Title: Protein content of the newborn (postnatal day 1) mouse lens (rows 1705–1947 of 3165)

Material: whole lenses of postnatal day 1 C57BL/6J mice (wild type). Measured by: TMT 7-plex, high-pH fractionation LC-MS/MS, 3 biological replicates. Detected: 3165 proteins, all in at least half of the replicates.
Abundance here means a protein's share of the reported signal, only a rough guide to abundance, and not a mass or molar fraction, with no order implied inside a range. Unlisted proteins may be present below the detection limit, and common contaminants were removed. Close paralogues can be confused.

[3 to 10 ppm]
Acetoacetyl-CoA synthetase (Aacs); Alpha- and gamma-adaptin-binding protein p34 (Aagab); Actin-binding LIM protein 1 (Ablim1); 3-ketoacyl-CoA thiolase A, peroxisomal (Acaa1a); Very long-chain specific acyl-CoA dehydrogenase, mitochondrial (Acadvl); Golgi resident protein GCP60 (Acbd3); Cytosolic acyl coenzyme A thioester hydrolase (Acot7); 2-aminoethanethiol dioxygenase (Ado); ADP-dependent glucokinase (Adpgk); Delta-aminolevulinic acid dehydratase (Alad); Ankyrin-3 (Ank3); Ankyrin repeat domain-containing protein 17 (Ankrd17); AP-3 complex subunit delta-1 (Ap3d1); AP-3 complex subunit sigma-1 (Ap3s1); Methylthioribulose-1-phosphate dehydratase (Apip); Apolipoprotein E (Apoe); MICOS complex subunit Mic27 (Apool).
ADP-ribosylation factor GTPase-activating protein 1 (Arfgap1); E3 ubiquitin-protein ligase ARIH1 (Arih1); ADP-ribosylation factor-like protein 2-binding protein (Arl2bp); ADP-ribosylation factor-like protein 6-interacting protein 1 (Arl6ip1); PRA1 family protein 3 (Arl6ip5); Endoplasmic reticulum transmembrane helix translocase (Atp13a1); BRISC and BRCA1-A complex member 1 (Babam1); Apoptosis regulator BAX (Bax); Baculoviral IAP repeat-containing protein 7 (Birc7); Histone-arginine methyltransferase CARM1 (Carm1); Peripheral plasma membrane protein CASK (Cask); Coiled-coil domain-containing protein 43 (Ccdc43); CD44 antigen (Cd44); Cell division cycle protein 16 homolog (Cdc16); Anaphase-promoting complex subunit CDC26 (Cdc26); Cyclin-dependent kinase 4 (Cdk4); MICOS complex subunit Mic19 (Chchd3).
Charged multivesicular body protein 1a (Chmp1a); Charged multivesicular body protein 2b (Chmp2b); Cold-inducible RNA-binding protein (Cirbp); CLIP-associating protein 2 (Clasp2); ATP-dependent Clp protease proteolytic subunit, mitochondrial (Clpp); N-acylneuraminate cytidylyltransferase (Cmas); Cytochrome c oxidase copper chaperone (Cox17); Carboxypeptidase D (Cpd); Copine-1 (Cpne1); Cleavage stimulation factor subunit 3 (Cstf3); Beta-catenin-like protein 1 (Ctnnbl1); Procathepsin L (Ctsl); Disheveled-associated activator of morphogenesis 1 (Daam1); Dolichyl-diphosphooligosaccharide--protein glycosyltransferase subunit DAD1 (Dad1); DAZ-associated protein 1 (Dazap1); N(G),N(G)-dimethylarginine dimethylaminohydrolase 1 (Ddah1); Protein DDI1 homolog 2 (Ddi2).
DDRGK domain-containing protein 1 (Ddrgk1); ATP-dependent RNA helicase DDX39A (Ddx39a); ATP-dependent RNA helicase DDX42 (Ddx42); Dehydrogenase/reductase SDR family member 4 (Dhrs4); ATP-dependent DNA/RNA helicase DHX36 (Dhx36); Diablo IAP-binding mitochondrial protein (Diablo); H/ACA ribonucleoprotein complex subunit DKC1 (Dkc1); DnaJ homolog subfamily B member 6 (Dnajb6/Dnajb2); DnaJ homolog subfamily C member 2 (Dnajc2); DnaJ homolog subfamily C member 24 (Dnajc24); DNA (cytosine-5)-methyltransferase 3A (Dnmt3a); Protein dpy-30 homolog (Dpy30); Dihydropyrimidinase-related protein 3 (Dpysl3); Dihydropyrimidinase-related protein 5 (Dpysl5); D-aminoacyl-tRNA deacylase 1 (Dtd1); Dual specificity protein phosphatase 3 (Dusp3); Enhancer of mRNA-decapping protein 4 (Edc4).
Engulfment and cell motility protein 2 (Elmo2); ER membrane protein complex subunit 8 (Emc8); Gamma-enolase (Eno2); Ephrin type-A receptor 2 (Epha2); Epidermal growth factor receptor substrate 15 (Eps15); Espin (Espn); Exocyst complex component 4 (Exoc4); Fatty acid-binding protein, heart (Fabp3/Fabp7); Oxaloacetate tautomerase FAHD1, mitochondrial (Fahd1); Constitutive coactivator of PPAR-gamma-like protein 1 (FAM120A); Protein FAM162A (Fam162a); FERM, ARHGEF and pleckstrin domain-containing protein 1 (Farp1); F-box only protein 22 (Fbxo22); Peptidyl-prolyl cis-trans isomerase FKBP5 (Fkbp5); Protein flightless-1 homolog (Flii); Filamin-C (Flnc); Cyclin-G-associated kinase (Gak).
UDP-glucose 4-epimerase (Gale); 1,4-alpha-glucan-branching enzyme (Gbe1); Golgi to ER traffic protein 4 homolog (Get4); GDP-L-fucose synthase (Gfus); Geranylgeranyl pyrophosphate synthase (Ggps1); GDP-mannose 4,6 dehydratase (Gmds); Mannose-1-phosphate guanylyltransferase catalytic subunit beta (Gmppb); GMP reductase 2 (Gmpr2/Gmpr); Guanine nucleotide-binding protein subunit alpha-13 (Gna13/Gna11/Gnaq); Guanine nucleotide-binding protein-like 1 (Gnl1); Golgin subfamily A member 4 (Golga4); Transcription initiation factor IIA subunit 2 (Gtf2a2); General transcription factor IIF subunit 1 (Gtf2f1); Histone H2A.Z (H2az1); 3-hydroxyisobutyrate dehydrogenase, mitochondrial (Hibadh); Heterogeneous nuclear ribonucleoprotein U-like protein 1 (Hnrnpul1); Hydroxysteroid dehydrogenase-like protein 2 (Hsdl2).
Heat shock 70 kDa protein 13 (Hspa13); Heat shock 70 kDa protein 1B (Hspa1b); Isoleucine--tRNA ligase, mitochondrial (Iars2); Interferon regulatory factor 3 (Irf3); BTB/POZ domain-containing protein KCTD12 (Kctd12); 3-ketodihydrosphingosine reductase (Kdsr); Kinesin-like protein KIF2A (Kif2a); Kinesin-associated protein 3 (Kifap3/Gspt1); Kinesin light chain 2 (Klc2); Kininogen-1 (Kng1); Kynurenine--oxoglutarate transaminase 1 (Kyat1); Laminin subunit alpha-1 (Lama1); Lysosome-associated membrane glycoprotein 1 (Lamp1); La-related protein 4B (Larp4b); Plastin-2 (Lcp1); Protein LSM12 (Lsm12); Lanosterol synthase (Lss).
E3 ubiquitin-protein ligase listerin (Ltn1); Core histone macro-H2A.1 (Macroh2a1); Alpha-mannosidase 2C1 (Man2c1); Dual specificity mitogen-activated protein kinase kinase 6 (Map2k6); MAP/microtubule affinity-regulating kinase 3 (Mark3/Mark2); Mapk-regulated corepressor-interacting protein 1 (Mcrip1); Myeloid leukemia factor 2 (Mlf2); Mannose-6-phosphate isomerase (Mpi); Protein misato homolog 1 (Msto1); Metastasis-associated protein MTA1 (Mta1); Mitochondrial carrier homolog 1 (Mtch1); Phosphatidylinositol-3,5-bisphosphate 3-phosphatase MTMR3 (Mtmr3); Exosome RNA helicase MTR4 (Mtrex); Diphosphomevalonate decarboxylase (Mvd); N-alpha-acetyltransferase 35, NatC auxiliary subunit (Naa35); BOS complex subunit NCLN (Ncln); Nicastrin (Ncstn).
NADH dehydrogenase [ubiquinone] 1 alpha subcomplex subunit 10, mitochondrial (Ndufa10); NADH dehydrogenase [ubiquinone] 1 alpha subcomplex subunit 2 (Ndufa2); NADH dehydrogenase [ubiquinone] 1 alpha subcomplex subunit 5 (Ndufa5); NADH dehydrogenase [ubiquinone] 1 alpha subcomplex subunit 6 (Ndufa6); NADH dehydrogenase [ubiquinone] iron-sulfur protein 3, mitochondrial (Ndufs3); NADH dehydrogenase [ubiquinone] iron-sulfur protein 6, mitochondrial (Ndufs6); Adaptin ear-binding coat-associated protein 1 (Necap1); Serine/threonine-protein kinase Nek7 (Nek7); Ribosome quality control complex subunit NEMF (Nemf/Cst3); Deaminated glutathione amidase (Nit1); Nucleolar protein 58 (Nop58); Probable aminopeptidase NPEPL1 (Npepl1); UDP-N-acetylglucosamine--peptide N-acetylglucosaminyltransferase 110 kDa subunit (Ogt); Dynamin-like GTPase OPA1, mitochondrial (Opa1); Prolyl 3-hydroxylase 1 (P3h1); Protein PBDC1 (Pbdc1); Propionyl-CoA carboxylase alpha chain, mitochondrial (Pcca).
Prenylcysteine oxidase 1-like (Pcyox1l); Programmed cell death protein 6 (Pdcd6); Serine/threonine-protein phosphatase PGAM5, mitochondrial (Pgam5); GPI-anchor transamidase component PIGS (Pigs); Perilipin-3 (Plin3); Procollagen-lysine,2-oxoglutarate 5-dioxygenase 1 (Plod1); DNA polymerase beta (Polb); DNA-directed RNA polymerase II subunit RPB2 (Polr2b); Inositol hexakisphosphate and diphosphoinositol-pentakisphosphate kinase 2 (Ppip5k2); Protein phosphatase 1A (Ppm1a); Serine/threonine-protein phosphatase 6 regulatory subunit 3 (Ppp6r3); PRA1 family protein 2 (Praf2); Prolyl endopeptidase-like (Prepl); 5'-AMP-activated protein kinase catalytic subunit alpha-1 (Prkaa1/Prkaa2); 5'-AMP-activated protein kinase subunit beta-2 (Prkab2); Protein kinase C delta type (Prkcd); Prolyl-tRNA synthetase associated domain-containing protein 1 (Prorsd1).
Pre-mRNA-processing factor 40 homolog A (Prpf40a); Phosphoribosyl pyrophosphate synthase-associated protein 2 (Prpsap2); Peroxiredoxin-like 2A (Prxl2a); 26S proteasome non-ATPase regulatory subunit 10 (Psmd10); Paraspeckle component 1 (Pspc1); Tyrosine-protein phosphatase non-receptor type 23 (Ptpn23); Paxillin (Pxn); Ras-related protein Rab-8A (Rab8a); mRNA export factor (Rae1); RNA-binding protein 10 (Rbm10/Rbm5); RNA-binding protein 12 (Rbm12/Sptan1); RNA-binding protein 39 (Rbm39); Protein RER1 (Rer1); RING finger protein 214 (Rnf214/Tpm2/Tpm3/…); Rho-associated protein kinase 1 (Rock1); Replication protein A 70 kDa DNA-binding subunit (Rpa1); Ras-related GTP-binding protein C (Rragc).
Ras-related protein R-Ras (Rras/Rras2); Ribosomal L1 domain-containing protein 1 (Rsl1d1); RNA 3'-terminal phosphate cyclase (RtcA); RWD domain-containing protein 4 (Rwdd4); Protein S100-A10 (S100a10); Secretory carrier-associated membrane protein 1 (Scamp1); Signal peptidase complex catalytic subunit SEC11A (Sec11a); Translocation protein SEC62 (Sec62); Selenoprotein F (Selenof); Serpin B6 (Serpinb6); Swi5-dependent recombination DNA repair protein 1 homolog (Sfr1); Sphingosine-1-phosphate lyase 1 (Sgpl1); SWI/SNF-related matrix-associated actin-dependent regulator of chromatin subfamily A member 1 (Smarca1/Smarca5); SWI/SNF-related matrix-associated actin-dependent regulator of chromatin subfamily B member 1 (Smarcb1); Structural maintenance of chromosomes protein 2 (Smc2); U1 small nuclear ribonucleoprotein C (Snrpc); Small nuclear ribonucleoprotein E (Snrpe).
Beta-2-syntrophin (Sntb2/Sntb1/Snta1); Sorbitol dehydrogenase (Sord); Maspardin (Spg21); Translocon-associated protein subunit alpha (Ssr1); Afadin- and alpha-actinin-binding protein (Ssx2ip); Striatin-4 (Strn4/Strn3/Strn); Syntaxin-binding protein 1 (Stxbp1); Syntaxin-binding protein 3 (Stxbp3); Small ubiquitin-related modifier 1 (Sumo1); Transcription elongation factor SPT5 (Supt5h); TBC1 domain family member 17 (Tbc1d17); Tudor and KH domain-containing protein (Tdrkh); Nucleolysin TIAR (Tial1); Transmembrane 9 superfamily member 2 (Tm9sf2); Transmembrane 9 superfamily member 3 (Tm9sf3); Voltage-gated monoatomic cation channel TMEM109 (Tmem109); Cell cycle control protein 50A (Tmem30a).
Transmembrane protein 40 (Tmem40); Tropomodulin-3 (Tmod3); Thioredoxin-related transmembrane protein 4 (Tmx4); Mitochondrial import receptor subunit TOM20 homolog (Tomm20); Telomerase RNA component interacting RNase (Trir); Multifunctional methyltransferase subunit TRM112-like protein (Trmt112); CCA tRNA nucleotidyltransferase 1, mitochondrial (Trnt1); Tuberin (Tsc2); Elongation factor Ts, mitochondrial (Tsfm); Tetratricopeptide repeat protein 27 (Ttc27); Splicing factor U2AF 35 kDa subunit (U2af1); Ubiquitin-associated protein 2 (Ubap2); Ubiquitin-conjugating enzyme E2 Z (Ube2z); Ubiquitin conjugation factor E4 B (Ube4b); Ubiquilin-4 (Ubqln4/Ubqln1/Ubqln2); UBX domain-containing protein 6 (Ubxn6); Uridine phosphorylase 1 (Upp1).
Ubiquitin carboxyl-terminal hydrolase 7 (Usp7); Vacuolar protein sorting-associated protein 28 homolog (Vps28); Vacuolar protein sorting-associated protein 45 (Vps45); WASH complex subunit 5 (Washc5); Zinc finger protein ZPR1 (Zpr1).